Vitis vinifera VIT_18s0001g01640 (UTP-monosaccharide-1-phosphate uridylyltransferase)

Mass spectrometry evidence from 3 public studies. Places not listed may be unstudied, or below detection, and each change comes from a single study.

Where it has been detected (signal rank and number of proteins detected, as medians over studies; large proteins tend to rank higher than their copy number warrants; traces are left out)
- berry skin (Vitis vinifera with Vitis berlandieri with Vitis riparia): rank 220 of 1000 (1 study)
- berry skin (Vitis vinifera with Vitis labrusca): rank 260 of 820 (1 study)
- berry skin: rank 320 of 1000 (1 study)
- leaf petiole (Vitis vinifera with Grapevine red blotch virus): rank 1800 of 4000 (1 study)
- leaf petiole: rank 1900 of 3900 (1 study)
- leaf (Vitis vinifera with Grapevine red blotch virus): rank 1900 of 3000 (1 study)

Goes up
- veraison vs pre-veraison, in berry mesocarp of Niagara Rosada grapevine: 4.8× (n=3)
- post-veraison vs pre-veraison, in berry mesocarp of Niagara Rosada grapevine: 3× (n=3)